**Cricetulus griseus I79_025824 (SWI/SNF-related matrix-associated actin-dependent regulator chromatin subfamily E member 1) [G3IPB8]**

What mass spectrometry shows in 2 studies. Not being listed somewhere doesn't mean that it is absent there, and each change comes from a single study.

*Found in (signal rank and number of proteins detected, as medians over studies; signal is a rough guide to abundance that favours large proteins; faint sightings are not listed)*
- CHO-K1 cells — no. 2600 of 5500 (1 study)
- CHO-K1GS cells — no. 2900 of 4700 (1 study)

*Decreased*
- stationary phase (168 h) vs exponential growth phase (96 h), in non-antibody-producing CHO-K1GS cells grown in shake-flask culture: 1.7× (n=4)